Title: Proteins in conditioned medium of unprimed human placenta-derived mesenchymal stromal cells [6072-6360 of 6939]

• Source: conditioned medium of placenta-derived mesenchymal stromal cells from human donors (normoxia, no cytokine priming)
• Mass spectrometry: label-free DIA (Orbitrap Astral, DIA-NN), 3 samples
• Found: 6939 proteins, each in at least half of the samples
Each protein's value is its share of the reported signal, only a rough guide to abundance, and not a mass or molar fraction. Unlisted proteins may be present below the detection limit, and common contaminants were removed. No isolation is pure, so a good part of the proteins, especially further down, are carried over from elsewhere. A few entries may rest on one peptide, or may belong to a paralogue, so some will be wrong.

gene	protein	abundance (ppm)	found_in
CFAP410	Cilia- and flagella-associated protein 410	0.35	3/3
FPGT	Fucose-1-phosphate guanylyltransferase	0.35	3/3
VWCE	von Willebrand factor C and EGF domain-containing protein	0.35	2/3
DIP2C	Disco-interacting protein 2 homolog C	0.35	3/3
HDAC3	Histone deacetylase 3	0.35	2/3
SMG6	Telomerase-binding protein EST1A	0.35	3/3
PKHD1L1	Fibrocystin-L	0.35	3/3
NDOR1	NADPH-dependent diflavin oxidoreductase 1	0.35	3/3
ESF1	ESF1 homolog	0.35	2/3
CARMIL1	F-actin-uncapping protein LRRC16A	0.34	3/3
QRSL1	Glutamyl-tRNA(Gln) amidotransferase subunit A, mitochondrial	0.34	2/3
RAF1	RAF proto-oncogene serine/threonine-protein kinase	0.34	2/3
RCC1L	RCC1-like G exchanging factor-like protein	0.34	3/3
MICU1	Calcium uptake protein 1, mitochondrial	0.34	3/3
GNG11	Guanine nucleotide-binding protein G(I)/G(S)/G(O) subunit gamma-11	0.34	2/3
GPR108	Protein GPR108	0.34	3/3
PKP3	Plakophilin-3	0.34	3/3
LTV1	Protein LTV1 homolog	0.34	2/3
HSCB	Iron-sulfur cluster co-chaperone protein HscB	0.34	3/3
NUDT14	Uridine diphosphate glucose pyrophosphatase NUDT14	0.34	3/3
MLH1	DNA mismatch repair protein Mlh1	0.34	3/3
MTHFR	Methylenetetrahydrofolate reductase (NADPH)	0.34	3/3
URB1	Nucleolar pre-ribosomal-associated protein 1	0.34	3/3
MRPL33	Large ribosomal subunit protein bL33m	0.34	3/3
HMCES	Abasic site processing protein HMCES	0.34	2/3
TMEM248	Transmembrane protein 248	0.34	2/3
TOP3B	DNA topoisomerase 3-beta-1	0.34	2/3
DOK1	Docking protein 1	0.34	2/3
MTA3	Metastasis-associated protein MTA3	0.33	2/3
VTI1A	Vesicle transport through interaction with t-SNAREs homolog 1A	0.33	2/3
ASPN	Asporin	0.33	2/3
HHIPL1	HHIP-like protein 1	0.33	2/3
NLRX1	NLR family member X1	0.33	3/3
NMRK1	Nicotinamide riboside kinase 1	0.33	3/3
NARS2	Asparaginyl-tRNA synthetase	0.33	3/3
WRAP53	Telomerase Cajal body protein 1	0.33	2/3
PID1	PTB-containing, cubilin and LRP1-interacting protein	0.33	2/3
OTUD4	OTU domain-containing protein 4	0.33	3/3
LRCH2	Leucine-rich repeat and calponin homology domain-containing protein 2	0.33	2/3
AKR7A3	Aldo-keto reductase family 7 member A3	0.33	2/3
EXOC6	Exocyst complex component 6	0.33	2/3
DCAF1	DDB1- and CUL4-associated factor 1	0.33	3/3
MIDEAS	Mitotic deacetylase-associated SANT domain protein	0.33	2/3
CASP1	Caspase-1	0.33	3/3
ARHGAP12	Rho GTPase-activating protein 12	0.33	2/3
MEPCE	7SK snRNA methylphosphate capping enzyme	0.32	2/3
SIRT6	NAD-dependent protein deacylase sirtuin-6	0.32	2/3
AGTRAP	Type-1 angiotensin II receptor-associated protein	0.32	2/3
LYAR	Cell growth-regulating nucleolar protein	0.32	3/3
PSTPIP2	Proline-serine-threonine phosphatase-interacting protein 2	0.32	2/3
TMEM237	Transmembrane protein 237	0.32	3/3
ZMYND11	Zinc finger MYND domain-containing protein 11	0.32	2/3
TIMM8B	Mitochondrial import inner membrane translocase subunit Tim8 B	0.32	3/3
SCYL3	Protein-associating with the carboxyl-terminal domain of ezrin	0.32	2/3
BCKDHA	2-oxoisovalerate dehydrogenase subunit alpha, mitochondrial	0.32	3/3
SNX21	Sorting nexin-21	0.32	2/3
ALDH3B1	Aldehyde dehydrogenase family 3 member B1	0.32	3/3
CNOT6	CCR4-NOT transcription complex subunit 6	0.32	3/3
UPP1	Uridine phosphorylase 1	0.32	3/3
GATC	Glutamyl-tRNA(Gln) amidotransferase subunit C, mitochondrial	0.32	2/3
MECR	Enoyl-[acyl-carrier-protein] reductase, mitochondrial	0.31	2/3
WDR74	WD repeat-containing protein 74	0.31	2/3
MORC3	MORC family CW-type zinc finger protein 3	0.31	3/3
TRAF6	TNF receptor-associated factor 6	0.31	3/3
HOXC8	Homeobox protein Hox-C8	0.31	2/3
MANEA	Glycoprotein endo-alpha-1,2-mannosidase	0.31	3/3
CPTP	Ceramide-1-phosphate transfer protein	0.31	2/3
OSCAR	Osteoclast-associated immunoglobulin-like receptor	0.31	3/3
GALNT11	Polypeptide N-acetylgalactosaminyltransferase 11	0.31	2/3
POMK	Protein O-mannose kinase	0.31	3/3
FBXW2	F-box/WD repeat-containing protein 2	0.31	2/3
LHFPL2	LHFPL tetraspan subfamily member 2 protein	0.31	3/3
MRPL32	Large ribosomal subunit protein bL32m	0.31	2/3
PACS2	Phosphofurin acidic cluster sorting protein 2	0.31	2/3
MORC2	ATPase MORC2	0.31	2/3
TEAD3	Transcriptional enhancer factor TEF-5	0.31	3/3
CDIN1	CDAN1-interacting nuclease 1	0.31	2/3
RFC1	Replication factor C subunit 1	0.3	3/3
S1PR2	Sphingosine 1-phosphate receptor 2	0.3	3/3
ECD	Protein ecdysoneless homolog	0.3	2/3
IFT46	Intraflagellar transport protein 46 homolog	0.3	2/3
IP6K1	Inositol hexakisphosphate kinase 1	0.3	2/3
IFT57	Intraflagellar transport protein 57 homolog	0.3	3/3
ARHGEF40	Rho guanine nucleotide exchange factor 40	0.3	3/3
RWDD2B	RWD domain-containing protein 2B	0.3	3/3
ARID3A	AT-rich interactive domain-containing protein 3A	0.3	2/3
NSMCE2	E3 SUMO-protein ligase NSE2	0.3	2/3
MAPK7	Mitogen-activated protein kinase 7	0.3	3/3
IRS1	Insulin receptor substrate 1	0.3	2/3
AFF4	AF4/FMR2 family member 4	0.3	3/3
DMWD	Dystrophia myotonica WD repeat-containing protein	0.3	3/3
DTX3	Probable E3 ubiquitin-protein ligase DTX3	0.3	2/3
SELENON	Selenoprotein N	0.3	2/3
RALGAPB	Ral GTPase-activating protein subunit beta	0.3	3/3
SURF6	Surfeit locus protein 6	0.3	2/3
BCL2L2	Bcl-2-like protein 2	0.3	3/3
AGPAT4	1-acyl-sn-glycerol-3-phosphate acyltransferase delta	0.3	2/3
PTHLH	Parathyroid hormone-related protein	0.29	2/3
TNFSF10	Tumor necrosis factor ligand superfamily member 10	0.29	2/3
CCNH	Cyclin-H	0.29	2/3
ROR1	Inactive tyrosine-protein kinase transmembrane receptor ROR1	0.29	3/3
WDR19	WD repeat-containing protein 19	0.29	2/3
CLCN3	H(+)/Cl(-) exchange transporter 3	0.29	2/3
AKAP17A	A-kinase anchor protein 17A	0.29	2/3
BAK1	Bcl-2 homologous antagonist/killer	0.29	3/3
EED	Polycomb protein EED	0.29	3/3
MRPL40	Large ribosomal subunit protein mL40	0.29	3/3
DVL3	Segment polarity protein dishevelled homolog DVL-3	0.29	3/3
ADCY3	Adenylate cyclase type 3	0.29	3/3
RAET1G	UL-16 binding protein 5	0.29	3/3
IGDCC4	Immunoglobulin superfamily DCC subclass member 4	0.29	2/3
MMAA	Methylmalonic aciduria type A protein, mitochondrial	0.29	2/3
KTI12	Protein KTI12 homolog	0.29	2/3
EXD2	Exonuclease 3'-5' domain-containing protein 2	0.29	2/3
CA11	Carbonic anhydrase-related protein 11	0.29	2/3
GPD1L	Glycerol-3-phosphate dehydrogenase 1-like protein	0.29	3/3
H2BC20P/H2BC19P	Putative histone H2B type 2-C	0.28	3/3
MCCC1	Methylcrotonoyl-CoA carboxylase subunit alpha, mitochondrial	0.28	3/3
SYT11	Synaptotagmin-11	0.28	2/3
MED1	Mediator of RNA polymerase II transcription subunit 1	0.28	2/3
STX10	Syntaxin-10	0.28	2/3
SMC5	Structural maintenance of chromosomes protein 5	0.28	2/3
TMEM192	Transmembrane protein 192	0.28	3/3
EPB41	Protein 4.1	0.28	3/3
LRWD1	Leucine-rich repeat and WD repeat-containing protein 1	0.28	3/3
TRIAP1	TP53-regulated inhibitor of apoptosis 1	0.28	2/3
NOM1	Nucleolar MIF4G domain-containing protein 1	0.28	3/3
COIL	Coilin	0.28	2/3
CHTOP	Chromatin target of PRMT1 protein	0.28	3/3
EREG	Proepiregulin	0.28	2/3
DNTTIP2	Deoxynucleotidyltransferase terminal-interacting protein 2	0.28	2/3
SIPA1L3	Signal-induced proliferation-associated 1-like protein 3	0.28	3/3
NDUFAF1	Complex I intermediate-associated protein 30, mitochondrial	0.28	2/3
TEK	Angiopoietin-1 receptor	0.28	2/3
PI3	Elafin	0.27	3/3
SGMS1	Phosphatidylcholine:ceramide cholinephosphotransferase 1	0.27	2/3
POLR1F	DNA-directed RNA polymerase I subunit RPA43	0.27	3/3
GPN2	GPN-loop GTPase 2	0.27	2/3
ORC3	Origin recognition complex subunit 3	0.27	2/3
CARD16	Caspase recruitment domain-containing protein 16	0.27	2/3
CAPS	Calcyphosin	0.27	3/3
SDHAF2	Succinate dehydrogenase assembly factor 2, mitochondrial	0.27	3/3
TIMMDC1	Complex I assembly factor TIMMDC1, mitochondrial	0.27	3/3
PLPP2	Phospholipid phosphatase 2	0.27	2/3
CTDP1	RNA polymerase II subunit A C-terminal domain phosphatase	0.27	3/3
RABL3	Rab-like protein 3	0.27	3/3
METTL14	N(6)-adenosine-methyltransferase non-catalytic subunit METTL14	0.27	2/3
ZFYVE21	Zinc finger FYVE domain-containing protein 21	0.27	3/3
FERRY3	Ferry endosomal RAB5 effector complex subunit 3	0.27	2/3
TRAF2	TNF receptor-associated factor 2	0.27	3/3
LARP1B	La-related protein 1B	0.27	3/3
MRPS14	Small ribosomal subunit protein uS14m	0.27	3/3
BACH1	Transcription regulator protein BACH1	0.27	3/3
RPS26P11	Putative ribosomal protein eS26-like	0.26	2/3
ATP7A	Copper-transporting ATPase 1	0.26	3/3
C1orf198	Uncharacterized protein C1orf198	0.26	3/3
FNBP1L	Formin-binding protein 1-like	0.26	3/3
C6orf120	UPF0669 protein C6orf120	0.26	3/3
KIF11	Kinesin-like protein KIF11	0.26	2/3
CIC	Protein capicua homolog	0.26	2/3
TSC1	Hamartin	0.26	3/3
AARS2	Alanine--tRNA ligase, mitochondrial	0.26	3/3
PPP4R3B	Serine/threonine-protein phosphatase 4 regulatory subunit 3B	0.26	3/3
C1GALT1	Glycoprotein-N-acetylgalactosamine 3-beta-galactosyltransferase 1	0.26	3/3
ANKS1B	Ankyrin repeat and sterile alpha motif domain-containing protein 1B	0.26	2/3
CUEDC2	CUE domain-containing protein 2	0.26	2/3
LYPD6B	Ly6/PLAUR domain-containing protein 6B	0.26	2/3
MAEA	E3 ubiquitin-protein transferase MAEA	0.25	3/3
PCTP	Phosphatidylcholine transfer protein	0.25	3/3
CMSS1	Protein CMSS1	0.25	2/3
PMCH	Pro-MCH	0.25	3/3
BBS2	BBSome complex member BBS2	0.25	3/3
DTX3L	E3 ubiquitin-protein ligase DTX3L	0.25	2/3
FER	Tyrosine-protein kinase Fer	0.25	3/3
TNFRSF1B	Tumor necrosis factor receptor superfamily member 1B	0.25	2/3
TSPYL5	Testis-specific Y-encoded-like protein 5	0.25	2/3
TMEM65	Transmembrane protein 65	0.25	2/3
MTFR1L	Mitochondrial fission regulator 1-like	0.25	2/3
ZFP91	E3 ubiquitin-protein ligase ZFP91	0.25	3/3
CBLN4	Cerebellin-4	0.25	2/3
TIMM17B	Mitochondrial import inner membrane translocase subunit Tim17-B	0.25	3/3
ICMT	Protein-S-isoprenylcysteine O-methyltransferase	0.25	3/3
ACAD10	Acyl-CoA dehydrogenase family member 10	0.25	2/3
BRD8	Bromodomain-containing protein 8	0.25	2/3
C2CD2L	Phospholipid transfer protein C2CD2L	0.25	2/3
CEP41	Centrosomal protein of 41 kDa	0.25	2/3
LCN2	Neutrophil gelatinase-associated lipocalin	0.25	3/3
CYSTM1	Cysteine-rich and transmembrane domain-containing protein 1	0.25	3/3
RMDN2	Regulator of microtubule dynamics protein 2	0.25	3/3
NUS1	Dehydrodolichyl diphosphate synthase complex subunit NUS1	0.25	3/3
THNSL1	Threonine synthase-like 1	0.25	2/3
SESTD1	SEC14 domain and spectrin repeat-containing protein 1	0.25	3/3
MT-ND3	NADH-ubiquinone oxidoreductase chain 3	0.25	3/3
RPS6KB2	Ribosomal protein S6 kinase beta-2	0.25	2/3
ALDOB	Fructose-bisphosphate aldolase B	0.24	2/3
ME3	NADP-dependent malic enzyme, mitochondrial	0.24	2/3
ALG12	Dol-P-Man:Man(7)GlcNAc(2)-PP-Dol alpha-1,6-mannosyltransferase	0.24	2/3
IKBKE	Inhibitor of nuclear factor kappa-B kinase subunit epsilon	0.24	2/3
C1orf122	Uncharacterized protein C1orf122	0.24	3/3
SUGP1	SURP and G-patch domain-containing protein 1	0.24	3/3
CTSV	Cathepsin L2	0.24	3/3
HELZ2	3'-5' exoribonuclease HELZ2	0.24	3/3
RAD1	Cell cycle checkpoint protein RAD1	0.24	2/3
ANKHD1	Ankyrin repeat and KH domain-containing protein 1	0.24	3/3
USP16	Ubiquitin carboxyl-terminal hydrolase 16	0.24	3/3
HPS3	BLOC-2 complex member HPS3	0.24	2/3
INTS4	Integrator complex subunit 4	0.24	3/3
SMIM20	Small integral membrane protein 20	0.24	3/3
CEP43	Centrosomal protein 43	0.24	3/3
ITFG2	KICSTOR complex protein ITFG2	0.24	2/3
PRIM1	DNA primase small subunit	0.24	2/3
AMZ2	Archaemetzincin-2	0.24	2/3
POLR3E	DNA-directed RNA polymerase III subunit RPC5	0.24	2/3
OCC1	Overexpressed in colon carcinoma 1 protein	0.24	3/3
POLR1G	DNA-directed RNA polymerase I subunit RPA34	0.24	3/3
AASS	Alpha-aminoadipic semialdehyde synthase, mitochondrial	0.24	2/3
KMT2D	Histone-lysine N-methyltransferase 2D	0.24	3/3
NKTR	NK-tumor recognition protein	0.24	3/3
WIPF2	WAS/WASL-interacting protein family member 2	0.24	3/3
SDK1	Protein sidekick-1	0.24	3/3
PHKA2	Phosphorylase b kinase regulatory subunit alpha, liver isoform	0.24	2/3
TM4SF1	Transmembrane 4 L6 family member 1	0.23	3/3
SLC2A13	Proton myo-inositol cotransporter	0.23	3/3
MT-ND4	NADH-ubiquinone oxidoreductase chain 4	0.23	3/3
RBM33	RNA-binding protein 33	0.23	2/3
DDHD2	Triacylglycerol hydrolase DDHD2	0.23	2/3
ZNF330	Zinc finger protein 330	0.23	2/3
GMPR	GMP reductase 1	0.23	3/3
ZER1	Protein zer-1 homolog	0.23	2/3
DCAF11	DDB1- and CUL4-associated factor 11	0.23	2/3
ZNF579	Zinc finger protein 579	0.23	3/3
ZNF618	Zinc finger protein 618	0.23	2/3
MAPKAPK3	MAP kinase-activated protein kinase 3	0.23	2/3
GLRX2	Glutaredoxin-2, mitochondrial	0.23	3/3
THAP12	52 kDa repressor of the inhibitor of the protein kinase	0.23	2/3
PIP4P2	Type 2 phosphatidylinositol 4,5-bisphosphate 4-phosphatase	0.23	3/3
INPP4B	Inositol polyphosphate 4-phosphatase type II	0.23	2/3
CPT1C	Palmitoyl thioesterase CPT1C	0.23	2/3
OGFOD2	2-oxoglutarate and iron-dependent oxygenase domain-containing protein 2	0.23	2/3
LLPH	Protein LLP homolog	0.23	3/3
TMEM165	Putative divalent cation/proton antiporter TMEM165	0.23	3/3
EHMT2	Histone-lysine N-methyltransferase EHMT2	0.23	2/3
GSDMD	Gasdermin-D	0.23	2/3
CASKIN2	Caskin-2	0.23	3/3
NELFE	Negative elongation factor E	0.23	3/3
SNX7	Sorting nexin-7	0.23	2/3
SMOC1	SPARC-related modular calcium-binding protein 1	0.23	3/3
ARL6	ADP-ribosylation factor-like protein 6	0.23	2/3
MSH3	DNA mismatch repair protein Msh3	0.22	2/3
DHFR	Dihydrofolate reductase	0.22	2/3
SLPI	Antileukoproteinase	0.22	2/3
GTPBP6	Putative GTP-binding protein 6	0.22	3/3
SPDL1	Protein Spindly	0.22	3/3
NUDT18	8-oxo-dGDP phosphatase NUDT18	0.22	2/3
TERF2	Telomeric repeat-binding factor 2	0.22	2/3
ALG3	Dol-P-Man:Man(5)GlcNAc(2)-PP-Dol alpha-1,3-mannosyltransferase	0.22	3/3
BRD3	Bromodomain-containing protein 3	0.22	2/3
IVNS1ABP	Influenza virus NS1A-binding protein	0.22	3/3
CAMKK1	Calcium/calmodulin-dependent protein kinase kinase 1	0.22	3/3
HSD17B2	17-beta-hydroxysteroid dehydrogenase type 2	0.22	2/3
SAP30BP	SAP30-binding protein	0.22	3/3
PHF14	PHD finger protein 14	0.22	2/3
SLC25A34	Solute carrier family 25 member 34	0.22	2/3
FYN	Tyrosine-protein kinase Fyn	0.22	2/3
SPOUT1	28S rRNA (uridine-N(3))-methyltransferase	0.22	2/3
NABP2	SOSS complex subunit B1	0.22	2/3
STEEP1	STING ER exit protein	0.22	2/3
AURKB	Aurora kinase B	0.22	2/3
ELOF1	Transcription elongation factor 1 homolog	0.22	2/3
AKAP11	A-kinase anchor protein 11	0.22	2/3
PEAR1	Platelet endothelial aggregation receptor 1	0.22	3/3
AP5Z1	AP-5 complex subunit zeta-1	0.22	3/3
DGUOK	Deoxyguanosine kinase, mitochondrial	0.22	2/3
BLOC1S1	Biogenesis of lysosome-related organelles complex 1 subunit 1	0.22	3/3
SPRYD3	SPRY domain-containing protein 3	0.22	2/3
NAALADL2	Inactive N-acetylated-alpha-linked acidic dipeptidase-like protein 2	0.22	3/3
BPTF	Nucleosome-remodeling factor subunit BPTF	0.22	2/3
NFKBIE	NF-kappa-B inhibitor epsilon	0.22	2/3
ALKBH3	Alpha-ketoglutarate-dependent dioxygenase alkB homolog 3	0.22	2/3
SLC11A2	Natural resistance-associated macrophage protein 2	0.21	3/3
GPC2	Glypican-2	0.21	2/3
GXYLT2	Glucoside xylosyltransferase 2	0.21	3/3
DOLPP1	Dolichyldiphosphatase 1	0.21	3/3
TREX1	Three-prime repair exonuclease 1	0.21	2/3
POLA2	DNA polymerase alpha subunit B	0.21	2/3
MEIS1	Homeobox protein Meis1	0.21	2/3
SESN2	Sestrin-2	0.21	2/3
CTDSP1	Carboxy-terminal domain RNA polymerase II polypeptide A small phosphatase 1	0.21	3/3
NRBP2	Nuclear receptor-binding protein 2	0.21	3/3